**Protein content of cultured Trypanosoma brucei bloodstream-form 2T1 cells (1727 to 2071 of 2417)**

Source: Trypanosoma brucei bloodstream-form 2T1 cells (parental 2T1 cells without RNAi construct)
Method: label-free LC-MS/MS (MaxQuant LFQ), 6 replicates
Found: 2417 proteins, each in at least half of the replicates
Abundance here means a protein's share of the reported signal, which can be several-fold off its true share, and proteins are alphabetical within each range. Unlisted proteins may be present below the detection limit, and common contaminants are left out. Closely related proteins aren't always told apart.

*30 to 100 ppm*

| Gene name | Description |
| --- | --- |
| FEN1 | Flap endonuclease 1 |
| PIF5 | ATP-dependent DNA helicase PIF5 |
| TAX-1 | Protein TAX-1 |
| Tb05.5K5.210 | Uncharacterized protein |
| Tb10.v4.0033 | pumillo RNA binding protein PUF1 |
| Tb11.v5.0406 | glycerol uptake protein, putative |
| Tb11.v5.0489 | retrotransposon hot spot (RHS) protein, putative |
| Tb11.v5.0660 | histone deacetylase, putative |
| Tb11.v5.1020 | retrotransposon hot spot (RHS) protein, putative |
| Tb927.1.1370 | rRNA biogenesis protein, putative |
| Tb927.1.1500 | conserved protein, unknown function |
| Tb927.1.1710 | transmembrane protein, conserved |
| Tb927.1.1960 | chaperone protein DnaJ, putative |
| Tb927.1.5030 | Flagellum attachment zone protein 37 |
| Tb927.10.10340 | structural maintenance of chromosome 2, putative |
| Tb927.10.10840 | Enriched in surface-labeled proteome protein 15 |
| Tb927.10.11020 | DNA mismatch repair protein MSH2, putative |
| Tb927.10.11080 | paraflagellar rod protein |
| Tb927.10.1130 | dynein arm light chain, axonemal, putative |
| Tb927.10.11780 | hypothetical protein, conserved |
| Tb927.10.12090 | RNA-binding protein, putative |
| Tb927.10.12180 | hypothetical protein, conserved |
| Tb927.10.12430 | Noc2p family, putative |
| Tb927.10.12630 | Flagellum attachment zone protein 34 |
| Tb927.10.12810 | cholinephosphate cytidylyltransferase A, putative |
| Tb927.10.12990 | predicted ankyrin repeat family protein |
| Tb927.10.13320 | DNA-directed RNA polymerase II/III subunit, putative |
| Tb927.10.13730 | 60S ribosomal protein L7, putative |
| Tb927.10.13970 | uracil-DNA glycosylase, putative |
| Tb927.10.14680 | ribosome biogenesis protein, putative |
| Tb927.10.14870 | hypothetical protein, conserved |
| Tb927.10.14910 | Sarcalumenin, putative |
| Tb927.10.14930 | Zinc finger CCCH domain-containing protein 39 |
| Tb927.10.15290 | tubulin binding cofactor c, putative |
| Tb927.10.15440 | hypothetical protein, conserved |
| Tb927.10.1560 | Nucleolar protein 91 |
| Tb927.10.15660 | hypothetical protein, conserved |
| Tb927.10.1620 | phosphoserine/threonine/tyrosine-binding protein, putative |
| Tb927.10.1730 | RNA-editing substrate binding complex protein RESC17 |
| Tb927.10.1980 | hypothetical protein, conserved |
| Tb927.10.2320 | Nucleoporin NUP41 |
| Tb927.10.2860 | POC1 centriolar protein homolog |
| Tb927.10.2950 | hypothetical protein, conserved |
| Tb927.10.2990 | nuclear cap binding complex subunit CBP110 |
| Tb927.10.3230 | CMGC/MAPK protein kinase, putative |
| Tb927.10.350 | protein kinase PK4, putative |
| Tb927.10.3540 | DNA-directed RNA polymerase I subunit RPA31 |
| Tb927.10.3570 | RNA editing exonuclease 2 |
| Tb927.10.3700 | AMP-activated protein kinase, gamma regulatory subunit |
| Tb927.10.3750 | Endonuclease/Exonuclease/phosphatase family, putative |
| Tb927.10.3810 | Nucleoporin NUP65 |
| Tb927.10.3820 | hypothetical protein, conserved |
| Tb927.10.3920 | hypothetical protein, conserved |
| Tb927.10.4010 | hypothetical protein, conserved |
| Tb927.10.4510 | PUB domain containing protein, putative |
| Tb927.10.4620 | peptidyl-prolyl cis-trans isomerase, putative |
| Tb927.10.4760 | ER membrane protein complex subunit 3 |
| Tb927.10.5020 | Eukaryotic translation initiation factor 4E type 5 |
| Tb927.10.520 | mitochondrial ATP synthase subunit ATPTB1 |
| Tb927.10.5250 | zinc finger protein family member, putative |
| Tb927.10.5870 | Flagellum attachment zone protein 25 |
| Tb927.10.6160 | Sec34-like family, putative |
| Tb927.10.6360 | FAZ-tip-localizing protein required for cytokinesis |
| Tb927.10.6870 | short-chain dehydrogenase, putative |
| Tb927.10.7140 | membrane-bound acid phosphatase 2 |
| Tb927.10.720 | Flagellum attachment zone protein 24 |
| Tb927.10.7200 | TPR repeat, putative |
| Tb927.10.7350 | hypothetical protein, conserved |
| Tb927.10.7440 | ATP-dependent RNA helicase MTR4 |
| Tb927.10.7550 | hypothetical protein, conserved |
| Tb927.10.7630 | transportin2- like protein |
| Tb927.10.7790 | ubiquitin fusion degradation protein, putative |
| Tb927.10.7920 | hypothetical protein, conserved |
| Tb927.10.7990 | replication factor C subunit 3, putative |
| Tb927.10.8000 | EF-hand domain pair, putative |
| Tb927.10.8080 | Uncharacterized conserved protein (DUF2042), putative |
| Tb927.10.8240 | Cytokinesis initiation factor 4 |
| Tb927.10.8630 | Sucrase/ferredoxin-like, putative |
| Tb927.10.880 | thymidine kinase |
| Tb927.10.8910 | Nucleoporin NUP181 |
| Tb927.10.9240 | Tir chaperone protein (CesT) family, putative |
| Tb927.10.9450 | invariant surface glycoprotein, putative |
| Tb927.10.9840 | chaperone protein DnaJ, putative |
| Tb927.10.9970 | hypothetical protein, conserved |
| Tb927.11.10110 | actin-like protein, putative |
| Tb927.11.10300 | hypothetical protein, conserved |
| Tb927.11.10380 | hypothetical protein, conserved |
| Tb927.11.10450 | UDP-N-acetylglucosamine-dolichyl-phosphate N-acetylglucosaminephosphotransferase, putative |
| Tb927.11.10480 | PQQ-like domain/WD domain, G-beta repeat/Utp21 specific WD40 associated putative domain containing protein, putative |
| Tb927.11.11090 | Nucleoporin NUP140 |
| Tb927.11.11100 | glucosamine 6-phosphate N-acetyltransferase |
| Tb927.11.11170 | hypothetical protein, conserved |
| Tb927.11.11570 | Translation initiation factor eIF-2B subunit epsilon, putative |
| Tb927.11.11700 | nucleotidyl transferase, putative |
| Tb927.11.11720 | FG-GAP repeat protein, putative |
| Tb927.11.1180 | cdc2-related kinase 6, putative |
| Tb927.11.11850 | splicing factor 3B subunit 1, putative |
| Tb927.11.12240 | cysteine peptidase, Clan CA, family C19, putative |
| Tb927.11.12560 | hypothetical protein |
| Tb927.11.12640 | PH domain containing protein, putative |
| Tb927.11.12940 | Uncharacterised protein family (UPF0160), putative |
| Tb927.11.13060 | translation-associated element 2, putative |
| Tb927.11.13400 | Bromodomain factor 5 |
| Tb927.11.13640 | J-binding protein |
| Tb927.11.13750 | Ras-related protein Rab4 |
| Tb927.11.13970 | Pab1p-dependent poly(A) ribonuclease subunit, putative |
| Tb927.11.14360 | mitochondrial carrier protein |
| Tb927.11.14560 | Cleavage and polyadenylation specificity factor CPSF160, putative |
| Tb927.11.14730 | Metalloprotease M41 FtsH, putative |
| Tb927.11.14780 | phosphomannose isomerase |
| Tb927.11.14970 | hypothetical protein, conserved |
| Tb927.11.15120 | hypothetical protein, conserved |
| Tb927.11.15270 | phosphopantetheine adenylyltransferase, putative |
| Tb927.11.15800 | Cytokinesis initiation factor 1 |
| Tb927.11.15970 | Guanine nucleotide exchange factor in Golgi transport N-terminal/Sec7 domain containing protein, putative |
| Tb927.11.16380 | TPR repeat, putative |
| Tb927.11.16410 | enolase, putative |
| Tb927.11.16480 | enoyl-CoA hydratase/isomerase family protein, putative |
| Tb927.11.16670 | zinc finger protein, MYND-type, putative |
| Tb927.11.2090 | choline kinase |
| Tb927.11.2280 | BRO1-like domain/ALIX V-shaped domain binding to HIV, putative |
| Tb927.11.230 | cleavage and polyadenylation specificity factor subunit 2 |
| Tb927.11.2340 | hypothetical protein, conserved |
| Tb927.11.2490 | Unc104-like kinesin, putative |
| Tb927.11.2740 | zinc finger protein, MYND-type, putative |
| Tb927.11.290 | Phosphatase and tensin homolog, putative |
| Tb927.11.3070 | ribosome assembly protein RRB1, putative |
| Tb927.11.3120 | nucleolar GTP-binding protein 1 |
| Tb927.11.3700 | Uncharacterised ACR, YagE family COG1723, putative |
| Tb927.11.3790 | hypothetical protein, conserved |
| Tb927.11.3970 | hypothetical protein, conserved |
| Tb927.11.4030 | hypothetical protein, conserved |
| Tb927.11.4530 | N-acetyltransferase subunit ARD1 |
| Tb927.11.5030 | hypothetical protein, conserved |
| Tb927.11.540 | ABC transporter, mitochondrial, putative |
| Tb927.11.5650 | replication factor C, subunit 1, putative |
| Tb927.11.6070 | hypothetical protein, conserved |
| Tb927.11.6270 | inositol-1,4,5-trisphosphate (IP3) 5-phosphatase, putative |
| Tb927.11.6740 | pumilio/PUF RNA binding protein 10, putative |
| Tb927.11.6820 | hypothetical protein, conserved |
| Tb927.11.710 | SCAMP family, putative |
| Tb927.11.7100 | cytoplasmic translation machinery associated protein, putative |
| Tb927.11.7240 | nexin-dynein regulatory complex 2 |
| Tb927.11.810 | hypothetical protein, conserved |
| Tb927.11.8180 | hypothetical protein, conserved |
| Tb927.11.8270 | WD40 repeat-containing protein |
| Tb927.11.9960 | Protein of unknown function (DUF2870), putative |
| Tb927.2.1800 | DNA polymerase delta catalytic subunit, putative |
| Tb927.2.2390 | hypothetical protein, conserved |
| Tb927.2.2460 | ubiquitin-conjugating enzyme E2, putative |
| Tb927.2.2860 | hypothetical protein, conserved |
| Tb927.2.2950 | Nop14-like family, putative |
| Tb927.2.3180 | kinetoplast polyadenylation/uridylation factor 1 |
| Tb927.2.3440 | cysteine peptidase, Clan CA, family C51, putative |
| Tb927.2.3720 | ubiquitin-conjugating enzyme, putative |
| Tb927.2.4050 | zinc finger protein, LIM-type, putative |
| Tb927.2.4510 | cdc2-related kinase 9 |
| Tb927.2.4550 | 2-O-ribose RNA methyltransferase SPB1 homolog |
| Tb927.2.4870 | kinetoplastid-specific dual specificity phosphatase, putative |
| Tb927.2.5230 | CAMK family pseudokinase, putative |
| Tb927.2.5820 | hypothetical protein, conserved |
| Tb927.3.1290 | cullin 4B, putative |
| Tb927.3.1300 | hypothetical protein, conserved |
| Tb927.3.1350 | hypothetical protein, conserved |
| Tb927.3.1430 | chaperone protein DnaJ, putative |
| Tb927.3.1820 | mitochondrial RNA binding complex 1 subunit |
| Tb927.3.1970 | phosphopantothenoylcysteine synthetase, putative |
| Tb927.3.2050 | Minicircle replication factor 172 |
| Tb927.3.2680 | Ubiquitin-like domain containing protein, putative |
| Tb927.3.2840 | inorganic pyrophosphatase, putative |
| Tb927.3.3030 | phosphatidylcholine transfer protein, putative |
| Tb927.3.3370 | SET domain protein 29 |
| Tb927.3.3460 | succinate dehydrogenase flavoprotein subunit, putative |
| Tb927.3.3940 | RNA-binding protein, putative |
| Tb927.3.4140 | hypothetical protein, conserved |
| Tb927.3.4390 | dihydrolipoamide dehydrogenase |
| Tb927.3.4640 | VIT family, putative |
| Tb927.3.5250 | Zinc finger CCCH domain-containing protein 8 |
| Tb927.3.5310 | paraflagellar rod protein |
| Tb927.3.690 | CMGC/RCK protein kinase, putative |
| Tb927.3.910 | tubulin gamma chain |
| Tb927.4.1090 | endosomal integral membrane protein, putative |
| Tb927.4.1310 | ZFP family member, putative |
| Tb927.4.1340 | Cleavage and polyadenylation specificity factor subunit |
| Tb927.4.1510 | phospholipid-translocating ATPase, putative |
| Tb927.4.1660 | mitochondrial carrier protein, putative |
| Tb927.4.1950 | NADPH-dependent diflavin oxidoreductase 1 |
| Tb927.4.2230 | dolichyl-P-Man:GDP-Man1GlcNAc2-PP-dolichyl alpha-1,3-mannosyltransferase, putative |
| Tb927.4.2320 | ER membrane protein complex subunit 5 |
| Tb927.4.2380 | sarcoplasmic reticulum glycoprotein, putative |
| Tb927.4.2500 | eukaryotic translation initiation factor 2-alpha kinase 2 |
| Tb927.4.2600 | SUMO-interacting motif-containing protein |
| Tb927.4.3160 | dihydroxyacetone phosphate acyltransferase, putative |
| Tb927.4.3350 | Carnosine N-methyltransferase, putative |
| Tb927.4.3560 | protein phoshatase 1, putative |
| Tb927.4.3640 | serine threonine-protein phosphatase PP1, putative |
| Tb927.4.4070 | mevalonate kinase, putative |
| Tb927.4.4340 | Domain of unknown function (DUF4498), putative |
| Tb927.4.4580 | hypothetical protein, conserved |
| Tb927.4.5030 | protein phosphatase 1 |
| Tb927.4.730 | Peptidase family C78, putative |
| Tb927.4.800 | target of rapamycin kinase 3, putative |
| Tb927.4.860 | hypothetical protein, conserved |
| Tb927.5.1270 | Acidic leucine-rich nuclear phosphoprotein 32 family member |
| Tb927.5.1470 | NADH-cytochrome b5 reductase, putative |
| Tb927.5.1580 | zinc finger CCCH domain containing protein 13 |
| Tb927.5.1630 | hypothetical protein, conserved |
| Tb927.5.1670 | hypothetical protein, conserved |
| Tb927.5.1680 | hypothetical protein, conserved |
| Tb927.5.1990 | hypothetical protein, conserved |
| Tb927.5.2280 | Lysophospholipid acyltransferase 1, putative |
| Tb927.5.2500 | hypothetical protein, conserved |
| Tb927.5.2590 | Macro domain containing protein, putative |
| Tb927.5.2640 | nicotinamide/nicotinic acid mononucleotide adenylyltransferase |
| Tb927.5.2750 | Alpha/beta hydrolase family, putative |
| Tb927.5.2790 | mitochondrial DNA polymerase beta-PAK |
| Tb927.5.2820 | Serine/threonine-protein kinase NEK6, putative |
| Tb927.5.300b | 2-oxoglutarate (2OG) and Fe(II)-dependent oxygenase superfamily protein, putative |
| Tb927.5.3010 | RNA-editing substrate binding complex protein RESC6 |
| Tb927.5.3090 | mitochondrial ATP synthase subunit ATPTB12 |
| Tb927.5.3580 | phosphoglycerate mutase protein, putative |
| Tb927.5.3610 | adaptor complex protein (AP) 3 delta subunit 1, putative |
| Tb927.5.3710 | Inositol phosphosphingolipids phospholipase C |
| Tb927.5.4330 | dihydrolipoamide branched chain transacylase, putative |
| Tb927.5.4350 | Nudix hydrolase 2 |
| Tb927.5.4440 | dynein light chain, putative |
| Tb927.5.570 |  |
| Tb927.5.580 | prefoldin subunit, putative |
| Tb927.5.590 | protein phosphatase 1, regulatory subunit, putative |
| Tb927.6.1140 | dolichyl-P-Man:GDP-Man5GlcNAc2-PP-dolichyl alpha-1,2-mannosyltransferase, putative |
| Tb927.6.1200 | RNA-editing substrate binding complex protein RESC16 |
| Tb927.6.1430 | hypothetical protein, conserved |
| Tb927.6.1830 | Cleavage stimulation factor subunit 50, putative |
| Tb927.6.1950 | N-acetyltransferase B complex (NatB) non catalytic subunit, putative |
| Tb927.6.2090 | phosphoinositide-specific phospholipase C-like |
| Tb927.6.2220 | hypothetical protein, conserved |
| Tb927.6.2460 | ubiquitin fusion degradation protein 2, putative |
| Tb927.6.2880 | kinetoplastid-specific kinesin, group 2 |
| Tb927.6.3040 | small GTP-binding protein Rab28, putative |
| Tb927.6.3090 | microtubule associated protein xmap215 |
| Tb927.6.3160 | splicing factor 3a, putative |
| Tb927.6.3290 | intraflagellar transport protein 20 |
| Tb927.6.3340 | Domain of unknown function (DUF814), putative |
| Tb927.6.3610 | SET domain protein 17 |
| Tb927.6.3810 | hypothetical protein, conserved |
| Tb927.6.3920 | hypothetical protein, conserved |
| Tb927.6.4250 | hypothetical protein, conserved |
| Tb927.6.4260 | hypothetical protein, conserved |
| Tb927.6.4380 | Protein of unknown function (DUF544), putative |
| Tb927.6.4410 | S-adenosylmethionine decarboxylase proenzyme |
| Tb927.6.5030 | Component of motile flagella protein 46 |
| Tb927.6.5110 | damage-specific DNA binding protein, putative |
| Tb927.6.630 | hypothetical protein, conserved |
| Tb927.6.670 | exosome complex component RRP45 |
| Tb927.7.1060 | ISWI complex protein |
| Tb927.7.1170 | RNA-binding protein Y14 |
| Tb927.7.1240 | Sphingosine kinase |
| Tb927.7.1290 | ER membrane protein complex subunit 7 |
| Tb927.7.1390 | RNA-binding protein, putative |
| Tb927.7.2170 | Nucleolar protein 168 |
| Tb927.7.2360 | N-acetyltransferase, putative |
| Tb927.7.2640 | Cytoskeleton associated protein 51 |
| Tb927.7.270 | ribosome production factor 2 |
| Tb927.7.2700 | NADH-cytochrome b5 reductase, putative |
| Tb927.7.300 | UDP-Gal or UDP-GlcNAc-dependent glycosyltransferase, putative |
| Tb927.7.3080 | Kinetochore interacting protein 4 |
| Tb927.7.3310 | Radial spoke head 1 homolog, putative |
| Tb927.7.3420 | peptidyl-prolyl cis-trans isomerase, putative |
| Tb927.7.3780 | Nuclear poly(A) polymerase 2 |
| Tb927.7.3810 | cold shock domain-containing protein 3, putative |
| Tb927.7.4100 | Domain of unknown function (DUF4201), putative |
| Tb927.7.4450 | nucleus and spindle associated protein 3 |
| Tb927.7.5030 | hypothetical protein, conserved |
| Tb927.7.5230 | lanosterol synthase |
| Tb927.7.5300 | C2 domain/Ankyrin repeats (3 copies), putative |
| Tb927.7.5530 | hypothetical protein, conserved |
| Tb927.7.5680 | deoxyribose-phosphate aldolase, putative |
| Tb927.7.5760 | mRNA transport regulator MTR2, putative |
| Tb927.7.580 | GTP-binding protein, putative |
| Tb927.7.6220 | calcium/calmodulin-dependent protein kinase, putative |
| Tb927.7.6460 | Defective in exine formation 1 homolog, putative |
| Tb927.7.6640 | hypothetical protein, conserved |
| Tb927.7.6930 | ATPase, putative |
| Tb927.7.7000 | hook complex protein, conserved |
| Tb927.7.7030 | zinc-finger of a C2HC-type, putative |
| Tb927.7.7250 | Ankyrin repeats (3 copies), putative |
| Tb927.7.7510 | hypothetical protein |
| Tb927.7.830 | telomerase-associated protein, putative |
| Tb927.7.930 | zinc finger CCCH domain containing protein 17 |
| Tb927.7.990 | chaperone protein DnaJ, putative |
| Tb927.8.1080 | centrin-2 |
| Tb927.8.1270 | Nucleolar protein 54 |
| Tb927.8.1290 | SUMO-interacting motif-containing protein |
| Tb927.8.1300 | hypothetical protein, conserved |
| Tb927.8.1980 | Beta propeller protein 1 |
| Tb927.8.2310 | (H+)-ATPase G subunit, putative |
| Tb927.8.2450 | 5-AMP-activated protein kinase subunit beta |
| Tb927.8.2910 | ER degradation-enhancing alpha-mannosidase-like protein 1, putative |
| Tb927.8.3710 | 3-5 exonuclease |
| Tb927.8.3970 | oxidoreductase, putative |
| Tb927.8.4360 | hypothetical protein, conserved |
| Tb927.8.4390 | translation initiation factor eIF-2B subunit beta, putative |
| Tb927.8.4460 | Domain of Unknown Function (DUF1042), putative |
| Tb927.8.4870 | Component of motile flagella 6 |
| Tb927.8.4930 | hypothetical protein, conserved |
| Tb927.8.5050 | OTU-like cysteine protease, putative |
| Tb927.8.5940 | hypothetical protein, conserved |
| Tb927.8.690 | peptidyl-prolyl cis-trans isomerase |
| Tb927.8.6900 | transport protein particle (TRAPP) component, putative |
| Tb927.8.6910 | cyclophilin, putative |
| Tb927.8.6920 | hypothetical protein, conserved |
| Tb927.8.6930 | serine/threonine-protein kinase NRKB, putative |
| Tb927.8.7260 | kinetoplast-associated protein, putative |
| Tb927.8.7510 | p-nitrophenylphosphatase, putative |
| Tb927.8.7990 | Thioredoxin-like/Protein of unknown function (DUF3638)/Protein of unknown function (DUF3645), putative |
| Tb927.8.8180 | RNA-editing substrate binding complex protein RESC11A |
| Tb927.9.10450 | hypothetical protein, conserved |
| Tb927.9.10560 | Archaic Translocase of outer membrane 19 kDa subunit |
| Tb927.9.10690 | Protein of unknown function (DUF2009), putative |
| Tb927.9.11220 | tRNA import complex component, putative |
| Tb927.9.13030 | QA-SNARE protein putative |
| Tb927.9.13490 | metallo-peptidase, Clan MG, Family M24 |
| Tb927.9.14070 | short-chain dehydrogenase, putative |
| Tb927.9.14120 | NLI interacting factor-like phosphatase, putative |
| Tb927.9.15050 | nexin-dynein regulatory complex 4 |
| Tb927.9.15060 | rRNA processing protein, putative |
| Tb927.9.1560 | DnaJ domain containing protein, putative |
| Tb927.9.1680 | Lys-63-specific deubiquitinase BRCC36, putative |
| Tb927.9.1700 | btb/poz domain containing protein, putative |
| Tb927.9.1720 | peroxisomal membrane protein 4, putative |
| Tb927.9.1770 | Zn-finger in Ran binding protein and others/SPRY domain/HECT-domain (ubiquitin-transferase), putative |
| Tb927.9.1780 | sec1 family transport protein, putative |
| Tb927.9.1970 | syntaxin binding protein 1, putative |
| Tb927.9.2050 | membrane protein YIP1, putative |
| Tb927.9.2600 | hypothetical protein, conserved |
| Tb927.9.5590 | DNA topoisomerase ii |
| Tb927.9.6090 | PTP1-interacting protein, 39 kDa |
| Tb927.9.6130 | calmodulin, putative |
| Tb927.9.6320 | hypothetical protein, conserved |
| Tb927.9.6460 | hypothetical protein, conserved |
| Tb927.9.6870 | RNA-binding protein, putative |
| Tb927.9.8180 | Flagellum attachment zone protein 31 |
| Tb927.9.9710 | Histidine phosphatase superfamily (branch 1), putative |
| TTC29 | Tetratricopeptide repeat protein 29 |
| XAC1 | PBP1-interacting protein XAC1 |